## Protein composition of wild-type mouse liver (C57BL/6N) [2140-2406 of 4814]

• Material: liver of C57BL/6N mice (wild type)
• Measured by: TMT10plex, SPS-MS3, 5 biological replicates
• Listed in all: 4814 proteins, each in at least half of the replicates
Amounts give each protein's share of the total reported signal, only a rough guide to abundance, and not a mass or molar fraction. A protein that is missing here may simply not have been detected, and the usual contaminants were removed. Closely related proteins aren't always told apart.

| Gene | Protein name | Abundance (ppm) |
| --- | --- | --- |
| Srsf10 | Serine/arginine-rich splicing factor 10 | 55 |
| Ppp1r10 | Serine/threonine-protein phosphatase 1 regulatory subunit 10 | 55 |
| Kif1b | Kinesin-like protein KIF1B | 55 |
| Itprid2 | Protein ITPRID2 | 55 |
| Fam114a1 | Protein Noxp20 | 54 |
| Ddt | D-dopachrome decarboxylase | 54 |
| Rasip1 | Ras-interacting protein 1 | 54 |
| Capns1 | Calpain small subunit 1 | 54 |
| Slc4a1ap | Solute carrier family 4 (anion exchanger), member 1, adaptor protein | 54 |
| Pelo | Protein pelota homolog | 54 |
| Ccdc6 | Coiled-coil domain-containing protein 6 | 54 |
| Aga | N(4)-(beta-N-acetylglucosaminyl)-L-asparaginase | 54 |
| Psmb5 | Proteasome subunit beta type-5 | 54 |
| Dazap1 | DAZ-associated protein 1 | 54 |
| Nudcd2 | NudC domain-containing protein 2 | 54 |
| Stxbp3 | Syntaxin-binding protein 3 | 54 |
| Pfdn1 | Prefoldin subunit 1 | 54 |
| Hsd17b6 | 17-beta-hydroxysteroid dehydrogenase type 6 | 54 |
| Tmbim6 | Bax inhibitor 1 | 54 |
| Srr | Serine racemase | 54 |
| Eif2b3 | Translation initiation factor eIF2B subunit gamma | 53 |
| Eif3f | Eukaryotic translation initiation factor 3 subunit F | 53 |
| Ssr4 | Translocon-associated protein subunit delta | 53 |
| Dhx36 | ATP-dependent DNA/RNA helicase DHX36 | 53 |
| Map7 | Ensconsin | 53 |
| Xrcc6 | X-ray repair cross-complementing protein 6 | 53 |
| Aspg | 60 kDa lysophospholipase | 53 |
| Ube2o | (E3-independent) E2 ubiquitin-conjugating enzyme UBE2O | 53 |
| Igha | Ig alpha chain C region | 53 |
| Atp5if1 | ATPase inhibitor, mitochondrial | 53 |
| Q6PIU9 | Uncharacterized protein FLJ45252 homolog | 53 |
| Nemf | Ribosome quality control complex subunit NEMF | 53 |
| Ppp1ca | Serine/threonine-protein phosphatase PP1-alpha catalytic subunit | 53 |
| Septin10 | Septin-10 | 53 |
| Rnf20 | E3 ubiquitin-protein ligase BRE1A | 52 |
| Pfkl | ATP-dependent 6-phosphofructokinase, liver type | 52 |
| Sra1 | Steroid receptor RNA activator 1 | 52 |
| Atp5mj | ATP synthase F(0) complex subunit j, mitochondrial | 52 |
| Rela | Transcription factor p65 | 52 |
| Mrpl43 | Large ribosomal subunit protein mL43 | 52 |
| Magi1 | Membrane-associated guanylate kinase, WW and PDZ domain-containing protein 1 | 52 |
| Ecm1 | Extracellular matrix protein 1 | 52 |
| Eif2ak2 | Interferon-induced, double-stranded RNA-activated protein kinase | 52 |
| Erbin | Erbin | 52 |
| Abcb4 | Phosphatidylcholine translocator ABCB4 | 52 |
| Emc1 | ER membrane protein complex subunit 1 | 52 |
| Lamp1 | Lysosome-associated membrane glycoprotein 1 | 52 |
| Afm | Afamin | 52 |
| Arhgap35 | Rho GTPase-activating protein 35 | 52 |
| Gjb1 | Gap junction beta-1 protein | 52 |
| Usp19 | Ubiquitin carboxyl-terminal hydrolase 19 | 52 |
| Hook1 | Protein Hook homolog 1 | 52 |
| Rcn1 | Reticulocalbin-1 | 52 |
| Pgam5 | Serine/threonine-protein phosphatase PGAM5, mitochondrial | 51 |
| Hip1 | Huntingtin-interacting protein 1 | 51 |
| Csnk2a1 | Casein kinase II subunit alpha | 51 |
| Commd1 | COMM domain-containing protein 1 | 51 |
| Fam114a2 | Protein FAM114A2 | 51 |
| Snf8 | Vacuolar-sorting protein SNF8 | 51 |
| Adrm1 | Proteasomal ubiquitin receptor ADRM1 | 51 |
| Txlng | Gamma-taxilin | 51 |
| Tollip | Toll-interacting protein | 51 |
| Ddc | Aromatic-L-amino-acid decarboxylase | 51 |
| Cggbp1 | CGG triplet repeat-binding protein 1 | 51 |
| Psmd10 | 26S proteasome non-ATPase regulatory subunit 10 | 51 |
| Rcn2 | Reticulocalbin-2 | 51 |
| Nrdc | Nardilysin | 51 |
| Ugt1a7/Ugt1a2 | UDP-glucuronosyltransferase 1A7 | 51 |
| Brd4 | Bromodomain-containing protein 4 | 51 |
| Ptprd | Receptor-type tyrosine-protein phosphatase delta | 51 |
| Eif2d | Eukaryotic translation initiation factor 2D | 51 |
| Hook2 | Protein Hook homolog 2 | 51 |
| Aqp9 | Aquaporin-9 | 50 |
| Eif2b4 | Translation initiation factor eIF2B subunit delta | 50 |
| Nhp2 | H/ACA ribonucleoprotein complex subunit 2 | 50 |
| Uqcc3 | Ubiquinol-cytochrome-c reductase complex assembly factor 3 | 50 |
| Usp9x | Ubiquitin carboxyl-terminal hydrolase 9X | 50 |
| Strn | Striatin | 50 |
| Mpdz | Multiple PDZ domain protein | 50 |
| Itih3 | Inter-alpha-trypsin inhibitor heavy chain H3 | 50 |
| Lss | Lanosterol synthase | 50 |
| Zc3hav1 | Zinc finger CCCH-type antiviral protein 1 | 50 |
| Tns2 | Tensin-2 | 50 |
| Mtres1 | Mitochondrial transcription rescue factor 1 | 50 |
| Lgmn | Legumain | 50 |
| Slain2 | SLAIN motif-containing protein 2 | 49 |
| Insr | Insulin receptor | 49 |
| Stab2 | Stabilin-2 | 49 |
| Osbpl1a | Oxysterol-binding protein-related protein 1 | 49 |
| Nup62 | Nuclear pore glycoprotein p62 | 49 |
| Slc26a1 | Sulfate anion transporter 1 | 49 |
| Ngly1 | Peptide-N(4)-(N-acetyl-beta-glucosaminyl)asparagine amidase | 49 |
| Mup1 | Major urinary protein 1 | 49 |
| Hnrnph2 | Heterogeneous nuclear ribonucleoprotein H2 | 49 |
| Serpina1e | Alpha-1-antitrypsin 1-5 | 49 |
| Fndc3a | Fibronectin type-III domain-containing protein 3A | 49 |
| Glg1 | Golgi apparatus protein 1 | 49 |
| Cdh1 | Cadherin-1 | 49 |
| Mrpl49 | Large ribosomal subunit protein mL49 | 49 |
| Etf1 | Eukaryotic peptide chain release factor subunit 1 | 49 |
| Pts | 6-pyruvoyl tetrahydrobiopterin synthase | 49 |
| Ap3m1 | AP-3 complex subunit mu-1 | 49 |
| Pfdn5 | Prefoldin subunit 5 | 49 |
| Atrx | Transcriptional regulator ATRX | 49 |
| Isy1 | Pre-mRNA-splicing factor ISY1 homolog | 49 |
| Plcg1 | 1-phosphatidylinositol 4,5-bisphosphate phosphodiesterase gamma-1 | 49 |
| Acsl4 | Long-chain-fatty-acid--CoA ligase 4 | 49 |
| Acat2 | Acetyl-CoA acetyltransferase, cytosolic | 49 |
| Ddah2 | Putative hydrolase DDAH2 | 49 |
| Ndufa11 | NADH dehydrogenase [ubiquinone] 1 alpha subcomplex subunit 11 | 49 |
| Srsf7 | Serine/arginine-rich splicing factor 7 | 49 |
| Col4a1 | Collagen alpha-1(IV) chain | 48 |
| Vamp8 | Vesicle-associated membrane protein 8 | 48 |
| Cdk11b | Cyclin-dependent kinase 11B | 48 |
| Samm50 | Sorting and assembly machinery component 50 homolog | 48 |
| Luc7l | Putative RNA-binding protein Luc7-like 1 | 48 |
| Gns | N-acetylglucosamine-6-sulfatase | 48 |
| Rpap3 | RNA polymerase II-associated protein 3 | 48 |
| Trmt10c | tRNA methyltransferase 10 homolog C | 48 |
| Rbm22 | Pre-mRNA-splicing factor RBM22 | 48 |
| Hspa2 | Heat shock-related 70 kDa protein 2 | 48 |
| Cnbp | CCHC-type zinc finger nucleic acid binding protein | 48 |
| Gtpbp4 | GTP-binding protein 4 | 48 |
| Emd | Emerin | 48 |
| Creld2 | Protein disulfide isomerase Creld2 | 48 |
| Timm8a1 | Mitochondrial import inner membrane translocase subunit Tim8 A | 48 |
| Rxra | Retinoic acid receptor RXR-alpha | 48 |
| Tjp3 | Tight junction protein ZO-3 | 48 |
| Scamp3 | Secretory carrier-associated membrane protein 3 | 48 |
| Snrpb2 | U2 small nuclear ribonucleoprotein B'' | 48 |
| Nup93 | Nuclear pore complex protein Nup93 | 48 |
| Ndufb8 | NADH dehydrogenase [ubiquinone] 1 beta subcomplex subunit 8, mitochondrial | 48 |
| Rad50 | DNA repair protein RAD50 | 48 |
| Shfl | Shiftless antiviral inhibitor of ribosomal frameshifting protein homolog | 48 |
| Ppfibp1 | Liprin-beta-1 | 48 |
| Sfr1 | Swi5-dependent recombination DNA repair protein 1 homolog | 48 |
| Oxsr1 | Serine/threonine-protein kinase OSR1 | 48 |
| Rap1gds1 | Rap1 GTPase-GDP dissociation stimulator 1 | 48 |
| Myh7b | Myosin-7B | 47 |
| Smarca2 | SWI/SNF-related matrix-associated actin-dependent regulator of chromatin subfamily A member 2 | 47 |
| Mrpl37 | Large ribosomal subunit protein mL37 | 47 |
| Creb1 | Cyclic AMP-responsive element-binding protein 1 | 47 |
| Mrps30 | Large ribosomal subunit protein mL65 | 47 |
| Dctn3 | Dynactin subunit 3 | 47 |
| Mad1l1 | Mitotic spindle assembly checkpoint protein MAD1 | 47 |
| Dhodh | Dihydroorotate dehydrogenase (quinone), mitochondrial | 47 |
| Lhpp | Phospholysine phosphohistidine inorganic pyrophosphate phosphatase | 47 |
| Magix | PDZ domain-containing protein MAGIX | 47 |
| Specc1l | Cytospin-A | 47 |
| Sbf2 | Myotubularin-related protein 13 | 47 |
| Rbm12 | RNA-binding protein 12 | 47 |
| Upf2 | Regulator of nonsense transcripts 2 | 47 |
| Homer2 | Homer protein homolog 2 | 47 |
| Slc35a3 | Solute carrier family 35 (UDP-N-acetylglucosamine (UDP-GlcNAc) transporter), member 3 | 47 |
| C8g | Complement component C8 gamma chain | 47 |
| Nln | Neurolysin, mitochondrial | 47 |
| Dync1li2 | Cytoplasmic dynein 1 light intermediate chain 2 | 46 |
| Ccdc50 | Coiled-coil domain-containing protein 50 | 46 |
| Bdh2 | Dehydrogenase/reductase SDR family member 6 | 46 |
| Eloa | Elongin-A | 46 |
| Pfdn4 | Prefoldin subunit 4 | 46 |
| Stxbp2 | Syntaxin-binding protein 2 | 46 |
| Sdf2 | Stromal cell-derived factor 2 | 46 |
| Sar1b | Small COPII coat GTPase SAR1B | 46 |
| Znf598 | E3 ubiquitin-protein ligase ZNF598 | 46 |
| Lias | Lipoyl synthase, mitochondrial | 46 |
| Arrb1 | Beta-arrestin-1 | 46 |
| Adsl | Adenylosuccinate lyase | 46 |
| Utp14a | U3 small nucleolar RNA-associated protein 14 homolog A | 46 |
| Slco1b2 | Solute carrier organic anion transporter family member 1B2 | 46 |
| Lig3 | DNA ligase 3 | 46 |
| Sec63 | Translocation protein SEC63 homolog | 46 |
| Rad21 | Double-strand-break repair protein rad21 homolog | 46 |
| Hs1bp3 | HCLS1-binding protein 3 | 46 |
| Commd3 | COMM domain-containing protein 3 | 46 |
| Maea | E3 ubiquitin-protein transferase MAEA | 45 |
| Iah1 | Isoamyl acetate-hydrolyzing esterase 1 homolog | 45 |
| Parp9 | Protein mono-ADP-ribosyltransferase PARP9 | 45 |
| Nedd8 | Ubiquitin-like protein NEDD8 | 45 |
| Mrpl17 | Large ribosomal subunit protein bL17m | 45 |
| Nek7 | Serine/threonine-protein kinase Nek7 | 45 |
| Mthfs | 5-formyltetrahydrofolate cyclo-ligase | 45 |
| Bag1 | BAG family molecular chaperone regulator 1 | 45 |
| Shc1 | SHC-transforming protein 1 | 45 |
| Snrpc | U1 small nuclear ribonucleoprotein C | 45 |
| Hdhd2 | Haloacid dehalogenase-like hydrolase domain-containing protein 2 | 45 |
| Ppp2r5d | Serine/threonine-protein phosphatase 2A 56 kDa regulatory subunit | 45 |
| Supv3l1 | ATP-dependent RNA helicase SUPV3L1, mitochondrial | 45 |
| Hdac1 | Histone deacetylase 1 | 45 |
| Srsf9 | Serine/arginine-rich splicing factor 9 | 45 |
| 2900026A02Rik | RIKEN cDNA 2900026A02 gene | 45 |
| Sec61b | Protein transport protein Sec61 subunit beta | 45 |
| Sgpl1 | Sphingosine-1-phosphate lyase 1 | 45 |
| C2cd2 | C2 domain-containing protein 2 | 45 |
| Amfr | E3 ubiquitin-protein ligase AMFR | 45 |
| Ubap2 | Ubiquitin-associated protein 2 | 45 |
| Ahctf1 | Protein ELYS | 45 |
| Ccdc51 | Mitochondrial potassium channel | 45 |
| Q9D9H8 | Mitochondrial protein C2orf69 homolog | 45 |
| Akt1s1 | Proline-rich AKT1 substrate 1 | 45 |
| Irgm1 | Immunity-related GTPase family M protein 1 | 45 |
| Arl3 | ADP-ribosylation factor-like protein 3 | 44 |
| Upf3b | UPF3 regulator of nonsense transcripts homolog B (yeast) | 44 |
| Isoc2a | Isochorismatase domain-containing protein 2A | 44 |
| Farp1 | FERM, ARHGEF and pleckstrin domain-containing protein 1 | 44 |
| Tmem205 | Transmembrane protein 205 | 44 |
| Rnf214 | RING finger protein 214 | 44 |
| Nop10 | H/ACA ribonucleoprotein complex subunit 3 | 44 |
| Stx17 | Syntaxin-17 | 44 |
| Shroom1 | Protein Shroom1 | 44 |
| Ppp1r12c | Protein phosphatase 1 regulatory subunit 12C | 44 |
| Usp8 | Ubiquitin carboxyl-terminal hydrolase 8 | 44 |
| Smarce1 | SWI/SNF-related matrix-associated actin-dependent regulator of chromatin subfamily E member 1 | 44 |
| Ptp4a2/Ptp4a1 | Protein tyrosine phosphatase type IVA 2 | 44 |
| Casp7 | Caspase-7 | 44 |
| Mrpl40 | Large ribosomal subunit protein mL40 | 44 |
| Evi5 | Ecotropic viral integration site 5 protein | 44 |
| Capn2 | Calpain-2 catalytic subunit | 44 |
| Ecpas | Proteasome adapter and scaffold protein ECM29 | 44 |
| Snx4 | Sorting nexin-4 | 44 |
| Hsd17b2 | Estradiol 17-beta-dehydrogenase 2 | 44 |
| Pgrmc2 | Membrane-associated progesterone receptor component 2 | 44 |
| Coq5 | 2-methoxy-6-polyprenyl-1,4-benzoquinol methylase, mitochondrial | 43 |
| Nmnat3 | Nicotinamide/nicotinic acid mononucleotide adenylyltransferase 3 | 43 |
| Dnph1 | 5-hydroxymethyl-dUMP N-hydrolase | 43 |
| Aup1 | Lipid droplet-regulating VLDL assembly factor AUP1 | 43 |
| Sirt2 | NAD-dependent protein deacetylase sirtuin-2 | 43 |
| Rab5if | GEL complex subunit OPTI | 43 |
| Syne2 | Nesprin-2 | 43 |
| Idnk | Probable gluconokinase | 43 |
| Msi2 | RNA-binding protein Musashi homolog 2 | 43 |
| Eif1a | Eukaryotic translation initiation factor 1A | 43 |
| Tsc1 | Hamartin | 43 |
| Krt7 | Keratin, type II cytoskeletal 7 | 43 |
| Naglu | Alpha-N-acetylglucosaminidase | 43 |
| Sod3 | Extracellular superoxide dismutase [Cu-Zn] | 43 |
| Snx9 | Sorting nexin-9 | 43 |
| Xrcc5 | X-ray repair cross-complementing protein 5 | 43 |
| Nostrin | Nostrin | 43 |
| Abcf3 | ATP-binding cassette sub-family F member 3 | 43 |
| Rab3gap1 | Rab3 GTPase-activating protein catalytic subunit | 43 |
| Ppp4r2 | Serine/threonine-protein phosphatase 4 regulatory subunit 2 | 43 |
| Arf5 | ADP-ribosylation factor 5 | 43 |
| Sts | Steryl-sulfatase | 43 |
| Prox1 | Prospero homeobox protein 1 | 43 |
| Clcc1 | Chloride channel CLIC-like protein 1 | 43 |
| Mrps6 | Small ribosomal subunit protein bS6m | 43 |
| Ccdc9 | Coiled-coil domain-containing protein 9 | 42 |
| Ccdc91 | Coiled-coil domain-containing protein 91 | 42 |
| Selenoo | Protein adenylyltransferase SelO, mitochondrial | 42 |
| Inpp1 | Inositol polyphosphate 1-phosphatase | 42 |
| Pstpip2 | Proline-serine-threonine phosphatase-interacting protein 2 | 42 |
| Ugt1a6b | UDP-glucuronosyltransferase | 42 |
| Atxn10 | Ataxin-10 | 42 |
| Ecsit | Evolutionarily conserved signaling intermediate in Toll pathway, mitochondrial | 42 |
| Mcat | Malonyl-CoA-acyl carrier protein transacylase, mitochondrial | 42 |
| Rgl3 | Ral guanine nucleotide dissociation stimulator-like 3 | 42 |
| Gapvd1 | GTPase-activating protein and VPS9 domain-containing protein 1 | 42 |
| Ces1b | Carboxylic ester hydrolase | 42 |
| Uros | Uroporphyrinogen-III synthase | 42 |
| Eif3m | Eukaryotic translation initiation factor 3 subunit M | 42 |
| Dennd4c | DENN domain-containing protein 4C | 42 |
| Uck1 | Uridine-cytidine kinase 1 | 42 |
| Rap1b | Ras-related protein Rap-1b | 42 |
| Bccip | BRCA2 and CDKN1A-interacting protein | 42 |
| Ppp1r8 | Nuclear inhibitor of protein phosphatase 1 | 42 |
| Ppp4r3a | Serine/threonine-protein phosphatase 4 regulatory subunit 3A | 42 |